Saccharomyces cerevisiae Protein SCM4 (SCM4)

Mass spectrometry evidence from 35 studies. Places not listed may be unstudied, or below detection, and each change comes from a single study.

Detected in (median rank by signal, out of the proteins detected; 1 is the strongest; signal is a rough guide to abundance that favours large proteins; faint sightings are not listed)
- cultured cells; #1800 of 3800 (31 studies, middle half 1400 to 2200)

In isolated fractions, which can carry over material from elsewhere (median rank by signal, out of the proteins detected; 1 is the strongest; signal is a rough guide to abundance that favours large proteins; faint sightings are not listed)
- cultured cells, 3,000 g pellet; #340 of 3900 (1 study)
- cultured cells, 1,000 g pellet; #460 of 3900 (1 study)
- cultured cells, carbonate-washed membranes; #470 of 2900 (1 study)
- cultured cells, mitochondria; #530 of 3500 (2 studies, 360 to 700)
- cultured cells, nucleus; #680 of 3300 (1 study)
- cultured cells, 6,000 g pellet; #1200 of 4000 (1 study)

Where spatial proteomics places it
- mitochondrion (UniProt gives membrane); yeast cells

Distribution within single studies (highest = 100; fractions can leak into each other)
- fractions of cultured cells: carbonate-washed membranes 100, ER membranes, Rtn1 immunoisolation 78, crude membranes 40, whole 26
- fractions of cultured cells: 3,000 g pellet 100, 1,000 g pellet 45, 6,000 g pellet 15, 12,000 g pellet 2, down to 24,000 g pellet 1

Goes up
- Saccharomyces cerevisiae cells; ethanol vs glucose as carbon source, wild type: 1.8× (n=4)

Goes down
- Saccharomyces cerevisiae chemostat cultures at dilution rate 0.2 per hour; nitrogen limitation (C/N 30) vs carbon limitation: 1.5× (n=2)
- Saccharomyces cerevisiae chemostat cultures at dilution rate 0.2 per hour; nitrogen limitation (C/N 50) vs carbon limitation: 1.5× (n=2)
- exponentially growing Saccharomyces cerevisiae W303 cells in YEPD medium at 25 °C; ubc4 deletion vs wild type: 1.4× (n=3)
- clarified lysate of Saccharomyces cerevisiae BY4742 cells from log-phase culture; desiccated and rehydrated soluble fraction vs total lysate: 4.3× (n=3)

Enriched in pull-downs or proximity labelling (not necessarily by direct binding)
- anti-HA pull-downs from Saccharomyces cerevisiae cell lysates; HA-PUB1 WT pull-down vs background control pull-down: 29× (n=5)
- anti-GFP pull-downs from phosphate-starved (8 h) Saccharomyces cerevisiae cells; Atg11-3GFP pull-down vs GFP alone: quantified only in Atg11-GFP (n=4)